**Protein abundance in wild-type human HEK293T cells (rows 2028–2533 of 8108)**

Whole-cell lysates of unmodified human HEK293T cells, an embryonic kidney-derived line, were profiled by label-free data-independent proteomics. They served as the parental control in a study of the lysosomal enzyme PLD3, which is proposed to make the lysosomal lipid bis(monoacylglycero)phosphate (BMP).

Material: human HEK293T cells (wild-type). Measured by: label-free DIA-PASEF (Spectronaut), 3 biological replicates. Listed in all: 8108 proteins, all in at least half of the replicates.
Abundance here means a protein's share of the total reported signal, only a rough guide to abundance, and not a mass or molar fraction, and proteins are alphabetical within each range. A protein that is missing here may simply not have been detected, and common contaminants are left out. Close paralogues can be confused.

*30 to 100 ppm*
Gene	Protein
A0A1W2PRB8	Cofactor required for Sp1 transcriptional activation subunit 6
A0A3B3IRV1	histone deacetylase
A0A8I5KWQ7	FERM domain-containing protein
A8K781	cDNA FLJ75299, highly similar to Xenopus laevis proteasome (prosome, macropain) 26S subunit, ATPase 3, mRNA
AAGAB	Alpha- and gamma-adaptin-binding protein p34
AAR2	Protein AAR2 homolog
ABRAXAS2	BRISC complex subunit Abraxas 2
ACAA1	3-ketoacyl-CoA thiolase, peroxisomal
ACAA2	3-ketoacyl-CoA thiolase, mitochondrial
ACACA	Acetyl-CoA carboxylase 1
ACADS	Short-chain specific acyl-CoA dehydrogenase, mitochondrial
ACADSB	Short/branched chain specific acyl-CoA dehydrogenase, mitochondrial
ACSF2	Medium-chain acyl-CoA ligase ACSF2, mitochondrial
ACTR1B	Beta-centractin
ADA	Adenosine deaminase
ADNP	Activity-dependent neuroprotector homeobox protein
ADPRS	ADP-ribosylhydrolase ARH3
AFG3L2	Mitochondrial inner membrane m-AAA protease component AFG3L2
AGFG1	Arf-GAP domain and FG repeat-containing protein 1
AKAP8L	A-kinase anchor protein 8-like
ALCAM	CD166 antigen
ALDH5A1	Succinate-semialdehyde dehydrogenase, mitochondrial
ANXA4	Annexin A4
AP2S1	AP-2 complex subunit sigma
AP3M1	AP-3 complex subunit mu-1
AP3S1	AP-3 complex subunit sigma-1
APIP	Methylthioribulose-1-phosphate dehydratase
AQR	RNA helicase aquarius
ARF5	ADP-ribosylation factor 5
ARFIP1	Arfaptin-1
ARGLU1	Arginine and glutamate-rich protein 1
ARHGEF2	Rho guanine nucleotide exchange factor 2
ARHGEF7	Rho guanine nucleotide exchange factor 7
ARID1A	AT-rich interactive domain-containing protein 1A
ARIH1	E3 ubiquitin-protein ligase ARIH1
ARIH2	E3 ubiquitin-protein ligase ARIH2
ARPIN	Arpin
ASCC2	Activating signal cointegrator 1 complex subunit 2
ASH2L	Set1/Ash2 histone methyltransferase complex subunit ASH2
ATG4B	Cysteine protease ATG4B
ATOX1	Copper transport protein ATOX1
ATP5PB	ATP synthase peripheral stalk subunit b, mitochondrial
ATP6V1E1	V-type proton ATPase subunit E 1
ATP7A	Copper-transporting ATPase 1
ATPAF1	ATP synthase mitochondrial F1 complex assembly factor 1
B2RCM3	Calpain-2 catalytic subunit
B3KQD7	cDNA FLJ90282 fis, clone NT2RP1000551, highly similar to Interferon-related developmental regulator 2
B3KUA2	cDNA FLJ39460 fis, clone PROST2011482, highly similar to Transducin-like enhancer protein 3
B3KXN9	cDNA FLJ45793 fis, clone NT2RI2009233
B4DN80	Peptidyl-prolyl cis-trans isomerase
B7Z532	60 kDa heat shock protein, mitochondrial
BAG4	BAG family molecular chaperone regulator 4
BAIAP2L1	BAR/IMD domain-containing adapter protein 2-like 1
BCAP31	B-cell receptor-associated protein 31
BCAT1	Branched-chain-amino-acid aminotransferase, cytosolic
BCAT2	Branched-chain-amino-acid aminotransferase, mitochondrial
BCKDHA	2-oxoisovalerate dehydrogenase subunit alpha, mitochondrial
BCL2L13	Bcl-2-like protein 13
BIRC6	Dual E2 ubiquitin-conjugating enzyme/E3 ubiquitin-protein ligase BIRC6
BRAT1	Integrator complex assembly factor BRAT1
BRD3	Bromodomain-containing protein 3
BRK1	Protein BRICK1
BTAF1	TATA-binding protein-associated factor 172
C17orf75	Protein Njmu-R1
C1orf122	Uncharacterized protein C1orf122
C6orf11	Chromosome 6 open reading frame 11
C8orf33	UPF0488 protein C8orf33
CAND2	Cullin-associated NEDD8-dissociated protein 2
CASP3	Caspase-3
CASP6	Caspase-6
CASP7	Caspase-7
CCDC22	Coiled-coil domain-containing protein 22
CCS	Copper chaperone for superoxide dismutase
CDC23	Cell division cycle protein 23 homolog
CDK12	Cyclin-dependent kinase 12
CDK13	Cyclin-dependent kinase 13
CDK5RAP3	CDK5 regulatory subunit-associated protein 3
CDK6	Cyclin-dependent kinase 6
CFAP298	Cilia- and flagella-associated protein 298
CFAP36	Cilia- and flagella-associated protein 36
CHD3	Chromodomain-helicase-DNA-binding protein 3
CHMP5	Charged multivesicular body protein 5
CHTOP	Chromatin target of PRMT1 protein
CKAP2	Cytoskeleton-associated protein 2
CLASP1	CLIP-associating protein 1
CLASP2	Cytoplasmic linker associated protein 2
CLK4	Dual specificity protein kinase CLK4
CLPP	ATP-dependent Clp protease proteolytic subunit, mitochondrial
CMAS	N-acylneuraminate cytidylyltransferase
COG2	Conserved oligomeric Golgi complex subunit 2
COG5	Conserved oligomeric Golgi complex subunit 5
COII	Cytochrome c oxidase subunit 2
COPS7A	COP9 signalosome complex subunit 7a
COQ8A	Atypical kinase COQ8A, mitochondrial
COTL1	Coactosin-like protein
COX4I1	Cytochrome c oxidase subunit 4 isoform 1, mitochondrial
COX5B	Cytochrome c oxidase subunit 5B, mitochondrial
CPS1	Carbamoyl-phosphate synthase [ammonia], mitochondrial
CPSF2	Cleavage and polyadenylation specificity factor subunit 2
CPSF3	Cleavage and polyadenylation specificity factor subunit 3
CRLF3	Cytokine receptor-like factor 3
CRTAP	Cartilage-associated protein
CSNK1D	Casein kinase I isoform delta
CSNK2B	Casein kinase II subunit beta
CTNNB1	Catenin beta-1
CTPS2	CTP synthase 2
CTR9	RNA polymerase-associated protein CTR9 homolog
CUL5	Cullin-5
CXADR	Coxsackievirus and adenovirus receptor
DCTN5	Dynactin subunit 5
DDAH2	Putative hydrolase DDAH2
DDX52	Probable ATP-dependent RNA helicase DDX52
DENND1A	DENN domain-containing protein 1A
DENR	Density-regulated protein
DHRS7	Dehydrogenase/reductase SDR family member 7
DHTKD1	2-oxoadipate dehydrogenase complex component E1
DHX29	ATP-dependent RNA helicase DHX29
DHX40	Probable ATP-dependent RNA helicase DHX40
DHX8	ATP-dependent RNA helicase DHX8
DIMT1	Dimethyladenosine transferase
DNAJA3	DnaJ homolog subfamily A member 3, mitochondrial
DNAJB6	DnaJ homolog subfamily B member 6
DNAJC13	DnaJ homolog subfamily C member 13
DNPEP	Aspartyl aminopeptidase
DPH5	Diphthine methyl ester synthase
DPP3	Dipeptidyl peptidase 3
DRAP1	Dr1-associated corepressor
DUS3L	tRNA-dihydrouridine(47) synthase [NAD(P)(+)]-like
DYNC1LI2	Cytoplasmic dynein 1 light intermediate chain 2
E7ERS3	cDNA FLJ61387, highly similar to Homo sapiens conserved nuclear protein NHN1 (NHN1), mRNA
EDC3	Enhancer of mRNA-decapping protein 3
EHD1	EH domain-containing protein 1
EIF2B4	Translation initiation factor eIF2B subunit delta
EIF4E2	Eukaryotic translation initiation factor 4E type 2
ELAVL2	ELAV-like protein 2
EMC2	ER membrane protein complex subunit 2
ENAH	Protein enabled homolog
ENO2	Gamma-enolase
EPHX2	Bifunctional epoxide hydrolase 2
EPN1	Epsin-1
EPN2	Epsin 2, isoform CRA_a
EPN3	Epsin-3
EPS15	Epidermal growth factor receptor substrate 15
ERC1	ELKS/Rab6-interacting/CAST family member 1
ERCC6L	DNA excision repair protein ERCC-6-like
ESF1	ESF1 homolog
ETHE1	Persulfide dioxygenase ETHE1, mitochondrial
EXOC2	Exocyst complex component 2
FAM114A2	Protein FAM114A2
FAM120A	Constitutive coactivator of PPAR-gamma-like protein 1
FASTKD2	FAST kinase domain-containing protein 2, mitochondrial
FCF1	rRNA-processing protein FCF1 homolog
FDXR	NADPH:adrenodoxin oxidoreductase, mitochondrial
FECH	Ferrochelatase, mitochondrial
FHOD1	FH1/FH2 domain-containing protein 1
FKBP2	Peptidyl-prolyl cis-trans isomerase FKBP2
FKBP8	Peptidyl-prolyl cis-trans isomerase FKBP8
FLOT1	Flotillin-1
FTO	Alpha-ketoglutarate-dependent dioxygenase FTO
FUCA1	Tissue alpha-L-fucosidase
GABARAPL2	Gamma-aminobutyric acid receptor-associated protein-like 2
GABPA	GA-binding protein alpha chain
GALE	UDP-glucose 4-epimerase
GATD1	Glutamine amidotransferase-like class 1 domain-containing protein 1
GCC2	GRIP and coiled-coil domain-containing protein 2
GCFC2	Intron Large complex component GCFC2
GEMIN7	Gem-associated protein 7
GID8	Glucose-induced degradation protein 8 homolog
GLA	Alpha-galactosidase A
GLRX	Glutaredoxin-1
GLRX5	Glutaredoxin-related protein 5, mitochondrial
GLS	glutaminase
GLS	Glutaminase kidney isoform, mitochondrial
GM2A	Ganglioside GM2 activator
GMPR2	GMP reductase 2
GNAI3	Guanine nucleotide-binding protein G(i) subunit alpha-3
GNB1	Guanine nucleotide-binding protein G(I)/G(S)/G(T) subunit beta-1
GNL2	Nucleolar GTP-binding protein 2
GOLGA2	Golgin subfamily A member 2
GPATCH4	G patch domain-containing protein 4
GPATCH8	G patch domain-containing protein 8
GPHN	Gephyrin
GPT2	Alanine aminotransferase 2
GSK3A	Glycogen synthase kinase-3 alpha
GSK3B	Glycogen synthase kinase-3 beta
GSN	Gelsolin
GTF3C2	General transcription factor 3C polypeptide 2
GTF3C3	General transcription factor 3C polypeptide 3
HACL1	2-hydroxyacyl-CoA lyase 1
HAGH	Hydroxyacylglutathione hydrolase, mitochondrial
HAUS6	HAUS augmin-like complex subunit 6
HCCS	Holocytochrome c-type synthase
hCG_1993905	Sulfotransferase
HEATR6	HEAT repeat-containing protein 6
HECTD1	E3 ubiquitin-protein ligase HECTD1
HELZ	Probable helicase with zinc finger domain
HMCES	Abasic site processing protein HMCES
HMGA1	High mobility group protein HMG-I/HMG-Y
HMGCL	Hydroxymethylglutaryl-CoA lyase, mitochondrial
HMGN2	Non-histone chromosomal protein HMG-17
HTT	Huntingtin
HZGJ	Dynein axonemal assembly factor 10
IDH3B	Isocitrate dehydrogenase [NAD] subunit beta, mitochondrial
IDH3G	Isocitrate dehydrogenase [NAD] subunit gamma, mitochondrial
IFT25	Intraflagellar transport protein 25 homolog
ILK	Scaffold protein ILK
INF2	Inverted formin-2
INTS13	Integrator complex subunit 13
IPO13	Importin-13
IRF2BP2	Interferon regulatory factor 2-binding protein 2
IRGQ	Immunity-related GTPase family Q protein
KGD4	Alpha-ketoglutarate dehydrogenase component 4
KIF22	Kinesin-like protein KIF22
KIF2A	Kinesin-like protein KIF2A
KIFBP	KIF-binding protein
KLC2	Kinesin light chain 2
LANCL1	Glutathione S-transferase LANCL1
LANCL2	LanC-like protein 2
LARP4	La-related protein 4
LARP4B	La-related protein 4B
LARS2	Leucine--tRNA ligase, mitochondrial
LAS1L	Ribosomal biogenesis protein LAS1L
LASP1	LIM and SH3 domain protein 1
LEO1	RNA polymerase-associated protein LEO1
LIN7C	Protein lin-7 homolog C
LRWD1	Leucine-rich repeat and WD repeat-containing protein 1
LSM14A	Protein LSM14 homolog A
LSM3	U6 snRNA-associated Sm-like protein LSm3
LSM6	U6 snRNA-associated Sm-like protein LSm6
LSM8	U6 snRNA-associated Sm-like protein LSm8
LZIC	Protein LZIC
MACF1	Microtubule-actin cross-linking factor 1, isoforms 1/2/3/4/5
MACROD1	ADP-ribose glycohydrolase MACROD1
MAD1L1	Mitotic spindle assembly checkpoint protein MAD1
MAP1S	Microtubule-associated protein 1S
MAP2K2	Dual specificity mitogen-activated protein kinase kinase 2
MAP2K4	Dual specificity mitogen-activated protein kinase kinase 4
MAP2K6	Dual specificity mitogen-activated protein kinase kinase 6
MARK2	Serine/threonine-protein kinase MARK2
MAVS	Mitochondrial antiviral-signaling protein
MEMO1	Protein MEMO1
METTL1	tRNA (guanine-N(7)-)-methyltransferase
METTL13	eEF1A lysine and N-terminal methyltransferase
METTL2B	tRNA N(3)-cytidine methyltransferase METTL2B
MICOS13	MICOS complex subunit MIC13
MIER1	Mesoderm induction early response protein 1
MINDY3	Ubiquitin carboxyl-terminal hydrolase MINDY-3
MIX23	Protein MIX23
MPP1	55 kDa erythrocyte membrane protein
MRPL22	Large ribosomal subunit protein uL22m
MRPL28	Large ribosomal subunit protein bL28m
MRPL38	Large ribosomal subunit protein mL38
MRPL45	Large ribosomal subunit protein mL45
MRPL55	Large ribosomal subunit protein mL55
MRPL58	Large ribosomal subunit protein mL62
MRPS10	Small ribosomal subunit protein uS10m
MRPS18A	Large ribosomal subunit protein mL66
MRPS30	Large ribosomal subunit protein mL65
MRPS34	Small ribosomal subunit protein mS34
MSI1	RNA-binding protein Musashi homolog 1
MTDH	Protein LYRIC
MTFR1L	Mitochondrial fission regulator 1-like
MTX1	Metaxin-1
MYCBP	c-Myc-binding protein
MYEF2	Myelin expression factor 2
MYO1D	Unconventional myosin-Id
NAPG	Gamma-soluble NSF attachment protein
NCKIPSD	NCK-interacting protein with SH3 domain
NCOR1	Nuclear receptor corepressor 1
NDRG2	Protein NDRG2
NDRG3	Protein NDRG3
NDUFA13	NADH dehydrogenase [ubiquinone] 1 alpha subcomplex subunit 13
NDUFAF3	NADH dehydrogenase [ubiquinone] 1 alpha subcomplex assembly factor 3
NDUFB10	NADH dehydrogenase [ubiquinone] 1 beta subcomplex subunit 10
NDUFB11	NADH dehydrogenase [ubiquinone] 1 beta subcomplex subunit 11, mitochondrial
NF1	Neurofibromin
NFATC2IP	NFATC2-interacting protein
NFYC	Nuclear transcription factor Y subunit gamma
NIBAN2	Protein Niban 2
NIP7	60S ribosome subunit biogenesis protein NIP7 homolog
NIPSNAP3A	Protein NipSnap homolog 3A
NISCH	Nischarin
NIT1	Deaminated glutathione amidase
NLE1	Notchless protein homolog 1
NMD3	60S ribosomal export protein NMD3
NOM1	Nucleolar MIF4G domain-containing protein 1
NOP14	Nucleolar protein 14
NPLOC4	Nuclear protein localization protein 4 homolog
NT5DC3	5'-nucleotidase domain-containing protein 3
NUB1	NEDD8 ultimate buster 1
NUBP1	Cytosolic Fe-S cluster assembly factor NUBP1
NUDT19	Acyl-coenzyme A diphosphatase NUDT19
NUP153	Nuclear pore complex protein Nup153
NUP214	Nuclear pore complex protein Nup214
NUP37	Nucleoporin Nup37
NVL	Nuclear valosin-containing protein-like
OTUD4	OTU domain-containing protein 4
P4HA1	Prolyl 4-hydroxylase subunit alpha-1
PACSIN2	Protein kinase C and casein kinase substrate in neurons protein 2
PAFAH1B3	Platelet-activating factor acetylhydrolase IB subunit alpha1
PAK1IP1	p21-activated protein kinase-interacting protein 1
PAK4	Serine/threonine-protein kinase PAK 4
PALS2	Protein PALS2
PAPSS1	Bifunctional 3'-phosphoadenosine 5'-phosphosulfate synthase 1
PARG	Poly(ADP-ribose) glycohydrolase
PAWR	PRKC apoptosis WT1 regulator protein
PAXBP1	PAX3- and PAX7-binding protein 1
PDCD10	Programmed cell death protein 10
PDCL3	Phosducin-like protein 3
PDE6D	Retinal rod rhodopsin-sensitive cGMP 3',5'-cyclic phosphodiesterase subunit delta
PDK1	[Pyruvate dehydrogenase (acetyl-transferring)] kinase isozyme 1, mitochondrial
PDK3	[Pyruvate dehydrogenase (acetyl-transferring)] kinase isozyme 3, mitochondrial
PDLIM5	PDZ and LIM domain 5, isoform CRA_c
PDPR	Pyruvate dehydrogenase phosphatase regulatory subunit, mitochondrial
PDS5B	Sister chromatid cohesion protein PDS5 homolog B
PDXDC1	Pyridoxal-dependent decarboxylase domain-containing protein 1
PEF1	Peflin
PFDN1	Prefoldin subunit 1
PFKFB2	6-phosphofructo-2-kinase/fructose-2,6-bisphosphatase 2
PITPNA	Phosphatidylinositol transfer protein alpha isoform
PLRG1	Pleiotropic regulator 1
PMVK	Phosphomevalonate kinase
PNKP	Bifunctional polynucleotide phosphatase/kinase
POLD2	DNA polymerase delta subunit 2
POLR1A	DNA-directed RNA polymerase I subunit RPA1
POLR1B	DNA-directed RNA polymerase I subunit RPA2
POLR2D	DNA-directed RNA polymerase II subunit RPB4
POLR2H	DNA-directed RNA polymerases I, II, and III subunit RPABC3
POLR2J/POLR2J2/POLR2J3	DNA-directed RNA polymerase II subunit RPB11-a
POLR3B	DNA-directed RNA polymerase III subunit RPC2
POLR3F	DNA-directed RNA polymerase III subunit RPC6
POP1	Ribonucleases P/MRP protein subunit POP1
POU2F1	POU domain, class 2, transcription factor 1
PPCDC	Phosphopantothenoylcysteine decarboxylase
PPFIA1	Liprin-alpha-1
PPIF	Peptidyl-prolyl cis-trans isomerase F, mitochondrial
PPIL1	Peptidyl-prolyl cis-trans isomerase-like 1
PPM1F	Protein phosphatase 1F
PPOX	Protoporphyrinogen oxidase
PPP1CC	Serine/threonine-protein phosphatase PP1-gamma catalytic subunit
PPP1R2	Protein phosphatase inhibitor 2
PPP1R9B	Neurabin-2
PPP4R2	Serine/threonine-protein phosphatase 4 regulatory subunit 2
PPT1	Palmitoyl-protein thioesterase 1
PRKAA1	5'-AMP-activated protein kinase catalytic subunit alpha-1
PRKAA2	5'-AMP-activated protein kinase catalytic subunit alpha-2
PRKCI	Protein kinase C iota type
PRPF31	U4/U6 small nuclear ribonucleoprotein Prp31
PRPF38B	Pre-mRNA-splicing factor 38B
PRUNE1	Exopolyphosphatase PRUNE1
PSME4	Proteasome activator complex subunit 4
PSMG2	Proteasome assembly chaperone 2
PSMG4	Proteasome assembly chaperone 4
PSPH	Phosphoserine phosphatase
PTGES2	Prostaglandin E synthase 2
PTGFRN	Prostaglandin F2 receptor negative regulator
PTK2	Focal adhesion kinase 1
PTPN11	Tyrosine-protein phosphatase non-receptor type 11
PTPN13	Tyrosine-protein phosphatase non-receptor type 13
PTPN23	Tyrosine-protein phosphatase non-receptor type 23
PURA	Transcriptional activator protein Pur-alpha
PWP1	Periodic tryptophan protein 1 homolog
PYCRL	Pyrroline-5-carboxylate reductase
Q96DP0	NADH dehydrogenase [ubiquinone] flavoprotein 3, mitochondrial
RAB11FIP1	Rab11 family-interacting protein 1
RAB4A	Ras-related protein Rab-4A
RAB5B	Ras-related protein Rab-5B
RABGGTA	Geranylgeranyl transferase type-2 subunit alpha
RABGGTB	Geranylgeranyl transferase type-2 subunit beta
RABL6	Rab-like protein 6
RALA	Ras-related protein Ral-A
RANBP9	Ran-binding protein 9
RBM34	RNA-binding protein 34
RBP1	Retinol binding protein 1
RECQL	ATP-dependent DNA helicase Q1
RER1	Protein RER1
RIF1	Telomere-associated protein RIF1
RING1	E3 ubiquitin-protein ligase RING1
RNASET2	Ribonuclease T2
RNF2	E3 ubiquitin-protein ligase RING2
RNF40	E3 ubiquitin-protein ligase BRE1B
RNGTT	mRNA-capping enzyme
RNMT	mRNA cap guanine-N(7) methyltransferase
ROCK2	Rho-associated protein kinase 2
RPRD2	Regulation of nuclear pre-mRNA domain-containing protein 2
RRP8	Ribosomal RNA-processing protein 8
RSF1	Remodeling and spacing factor 1
RUFY1	RUN and FYVE domain-containing protein 1
SAFB	Scaffold attachment factor B1
SAFB2	Scaffold attachment factor B2
SCAMP1	Secretory carrier-associated membrane protein 1
SCML2	Sex comb on midleg-like protein 2
SCPEP1	Retinoid-inducible serine carboxypeptidase
SEC24A	Protein transport protein Sec24A
SEH1L	Nucleoporin SEH1
SERPINB1	Leukocyte elastase inhibitor
SH3BGRL2	SH3 domain-binding glutamic acid-rich-like protein 2
SH3PXD2B	SH3 and PX domain-containing protein 2B
SHTN1	Shootin-1
SIRT5	NAD-dependent protein deacylase sirtuin-5, mitochondrial
SKIC3	Superkiller complex protein 3
SLC12A2	Solute carrier family 12 member 2
SLC25A10	Solute carrier family 25 member 10
SLTM	SAFB-like transcription modulator
SMARCB1	SWI/SNF-related matrix-associated actin-dependent regulator of chromatin subfamily B member 1
SMARCD1	SWI/SNF-related matrix-associated actin-dependent regulator of chromatin subfamily D member 1
SMNDC1	Survival of motor neuron-related-splicing factor 30
SNAP23	Synaptosomal-associated protein 23
SNAP29	Synaptosomal-associated protein 29
SNAPIN	SNARE-associated protein Snapin
SNTB2	Beta-2-syntrophin
SNX12	Sorting nexin-12
SNX4	Sorting nexin-4
SNX9	Sorting nexin-9
SOX5	Transcription factor SOX-5
SPAG7	Sperm-associated antigen 7
SPC24	Kinetochore protein Spc24
SPC25	Kinetochore protein Spc25
SPTBN2	Spectrin beta chain, non-erythrocytic 2
SQSTM1	Sequestosome-1
SRI	Sorcin
SRR	Serine racemase
SSU72	RNA polymerase II subunit A C-terminal domain phosphatase SSU72
STAM2	Signal transducing adapter molecule 2
STAMBP	STAM-binding protein
STAT3	Signal transducer and activator of transcription 3
STK26	Serine/threonine-protein kinase 26
STK4	Serine/threonine-protein kinase 4
STRN3	Striatin-3
STX7	Syntaxin-7
SUGP2	SURP and G-patch domain-containing protein 2
SUPT4H1	Transcription elongation factor SPT4
SUZ12	Polycomb protein SUZ12
SWAP70	Switch-associated protein 70
TAB1	TGF-beta-activated kinase 1 and MAP3K7-binding protein 1
TACC3	Transforming acidic coiled-coil-containing protein 3
TBC1D10B	TBC1 domain family member 10B
TBC1D13	TBC1 domain family member 13
TBPL1	TATA box-binding protein-like 1
THOC7	THO complex subunit 7
THUMPD3	tRNA (guanine(6)-N(2))-methyltransferase THUMP3
TLE4	Transducin-like enhancer protein 4
TMED8	Protein TMED8
TNKS1BP1	182 kDa tankyrase-1-binding protein
TOP2A	DNA topoisomerase 2-alpha
TPMT	Thiopurine S-methyltransferase
TPRKB	EKC/KEOPS complex subunit TPRKB
TRAF6	TNF receptor-associated factor 6
TRAPPC2L	Trafficking protein particle complex subunit 2-like protein
TRAPPC3	Trafficking protein particle complex subunit 3
TRAPPC4	Trafficking protein particle complex subunit 4
TRMT5	tRNA (guanine(37)-N(1))-methyltransferase
TTC28	Tetratricopeptide repeat protein 28
TTC4	Tetratricopeptide repeat protein 4
TTC5	Tetratricopeptide repeat protein 5
TTK	Dual specificity protein kinase TTK
TTN	Titin
TUBG1	Tubulin gamma-1 chain
TUBGCP3	Gamma-tubulin complex component 3
TXN2	Thioredoxin, mitochondrial
UBA5	Ubiquitin-like modifier-activating enzyme 5
UBAC1	Ubiquitin-associated domain-containing protein 1
UBE2C	Ubiquitin-conjugating enzyme E2 C
UBE2E3	Ubiquitin-conjugating enzyme E2 E3
UBE2G1	Ubiquitin-conjugating enzyme E2 G1
UBE2R2	Ubiquitin-conjugating enzyme E2 R2
UBE2T	Ubiquitin-conjugating enzyme E2 T
UBE2Z	Ubiquitin-conjugating enzyme E2 Z
UBE4A	Ubiquitin conjugation factor E4 A
UBLCP1	Ubiquitin-like domain-containing CTD phosphatase 1
UBR7	Putative E3 ubiquitin-protein ligase UBR7
UCK2	Uridine-cytidine kinase 2
UGDH	UDP-glucose 6-dehydrogenase
UHRF1	E3 ubiquitin-protein ligase UHRF1
UQCC2	Ubiquinol-cytochrome c reductase complex assembly factor 2
URB1	Nucleolar pre-ribosomal-associated protein 1
URB2	Unhealthy ribosome biogenesis protein 2 homolog
USP48	Ubiquitin carboxyl-terminal hydrolase 48
USP9X	Ubiquitin carboxyl-terminal hydrolase 9X
UTP6	U3 small nucleolar RNA-associated protein 6 homolog
UXT	Protein UXT
VAMP7	Vesicle-associated membrane protein 7
VASP	Vasodilator-stimulated phosphoprotein
VPS25	Vacuolar protein-sorting-associated protein 25
VPS33A	Vacuolar protein sorting-associated protein 33A
VPS36	Vacuolar protein-sorting-associated protein 36
VPS51	Vacuolar protein sorting-associated protein 51 homolog
WBP2	WW domain-binding protein 2
WDHD1	WD repeat and HMG-box DNA-binding protein 1
WDR33	pre-mRNA 3' end processing protein WDR33
WDR41	WD repeat-containing protein 41
WDR48	WD repeat-containing protein 48
WDR5	WD repeat-containing protein 5
WDR74	WD repeat-containing protein 74
WRNIP1	ATPase WRNIP1
WTAP	Pre-mRNA-splicing regulator WTAP
YAP1	Transcriptional coactivator YAP1
YARS2	Tyrosine--tRNA ligase, mitochondrial
YRDC	Threonylcarbamoyl-AMP synthase
ZC3HAV1	Zinc finger CCCH-type containing, antiviral 1
ZC3HC1	Zinc finger C3HC-type protein 1
ZCCHC8	Zinc finger CCHC domain-containing protein 8
ZMYM3	Zinc finger MYM-type protein 3
ZNF598	E3 ubiquitin-protein ligase ZNF598
ZNF638	Zinc finger protein 638
ZWILCH	Protein zwilch homolog